# Proteasome subunit beta (pbs-7) in Caenorhabditis elegans

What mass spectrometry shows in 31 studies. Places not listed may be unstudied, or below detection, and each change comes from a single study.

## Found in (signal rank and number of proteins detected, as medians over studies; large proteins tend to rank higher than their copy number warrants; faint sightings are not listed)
• embryo [no. 190 of 1900 (1 study)]
• whole animal [no. 480 of 4700 (4 studies, 230 to 910)]
• whole body [no. 420 of 3300 (8 studies, middle half 360 to 480)]
• dauer larva [no. 440 of 3100 (1 study)]
• gonad [no. 420 of 2500 (1 study)]
• whole organism [no. 560 of 4100 (6 studies, 400 to 1700)]
• young adult [no. 560 of 3000 (4 studies, 360 to 790)]
• larva [no. 610 of 3300 (1 study)]
• adult worm [no. 540 of 2100 (1 study)]
• germline [no. 340 of 720 (1 study)]
• whole worm [no. 530 of 1400 (1 study)]
• intestine [no. 700 of 2100 (1 study)]
• L4 larva [no. 910 of 1700 (1 study)]

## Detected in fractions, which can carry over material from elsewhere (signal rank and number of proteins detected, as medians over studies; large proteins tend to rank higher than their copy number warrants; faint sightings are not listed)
• whole-animal lysate, soluble fraction [no. 410 of 4000 (1 study)]
• whole-animal lysate, insoluble fraction [no. 500 of 2700 (1 study)]
• whole animal, insoluble fraction [no. 610 of 3900 (1 study)]

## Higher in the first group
• added Sip1 vs no added chaperone [insoluble fraction of lysate from non-synchronized hsp-17 deletion Caenorhabditis elegans heated at 37 °C]: 2.1-fold (n=4)
• rpn-6 RNAi vs empty vector RNAi [whole day 5 adult Caenorhabditis elegans worms]: quantified only in rpn-6 RNAi (n=3)
• cisplatin (300 ug/ml, 6 h) vs untreated [1-day-old adult Caenorhabditis elegans wild-type worms]: 1.3-fold (n=4)

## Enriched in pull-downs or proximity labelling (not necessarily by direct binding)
• anti-Lys48-linked polyubiquitin IP vs anti-FLAG control IP [immunoprecipitates from wild-type Caenorhabditis elegans at day 5 of adulthood]: quantified only in K48 polyUb IP (n=3)

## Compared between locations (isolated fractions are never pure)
• gonad vs intestine, single-worm tissue [Caenorhabditis elegans]: 1.8-fold higher (n=6)
• gonad vs intestine, tissue pooled from five worms [Caenorhabditis elegans]: 1.8-fold higher (n=4)
• gonad vs intestine [Caenorhabditis elegans]: 1.7-fold higher (n=3)